## PA14_40150 – Putative transcriptional regulator, Pseudomonas aeruginosa

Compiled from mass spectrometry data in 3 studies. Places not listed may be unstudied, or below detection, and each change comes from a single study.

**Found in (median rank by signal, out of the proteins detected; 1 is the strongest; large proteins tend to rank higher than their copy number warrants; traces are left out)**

cultured cells — rank 2000 of 3500 (2 studies, 1800 to 2300)

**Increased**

Pseudomonas aeruginosa PA14 liquid cultures; 6 h vs 1 h of growth: 1.7× (n=4)
Pseudomonas aeruginosa PA14 liquid cultures; 10 h vs 1 h of growth: 1.7× (n=4)